Title: ZTL decoy interactors versus a GFP control in leaves of the Arabidopsis thaliana gi-2 mutant

GIGANTEA (GI) binds the photoreceptor and E3 ligase ZEITLUPE (ZTL) in the light and is proposed to bring deubiquitylating enzymes into the ZTL complex. Here, a FLAG-His-tagged ZTL 'decoy', which lacks ligase activity but stably binds its partners, was expressed in the gi-2 mutant, which carries a premature stop in GIGANTEA. Anti-FLAG pull-downs from leaves harvested 9 h after dawn in 12 h light/12 h dark were compared with FLAG-His-GFP pull-downs from the same mutant background.

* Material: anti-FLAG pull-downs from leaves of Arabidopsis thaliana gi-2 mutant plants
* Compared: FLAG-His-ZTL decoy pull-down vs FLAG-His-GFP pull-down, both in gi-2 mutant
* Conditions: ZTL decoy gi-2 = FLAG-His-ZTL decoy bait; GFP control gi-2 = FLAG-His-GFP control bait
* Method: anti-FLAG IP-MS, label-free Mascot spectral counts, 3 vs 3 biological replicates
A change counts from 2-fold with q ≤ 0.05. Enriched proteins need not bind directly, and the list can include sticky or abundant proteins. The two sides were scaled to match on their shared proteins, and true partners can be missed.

Of 1943 proteins tested, 2 were enriched.

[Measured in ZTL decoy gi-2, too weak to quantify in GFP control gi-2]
* Adagio protein 1 (ADO1); 3/3 replicates
* Dynamin-related protein 3B (DRP3B); 3/3 replicates

ADO1 is ZTL, the bait itself. GIGANTEA is not among the enriched proteins, as expected in the gi-2 background, so partners that depend on GI would also be expected to drop out of the complex.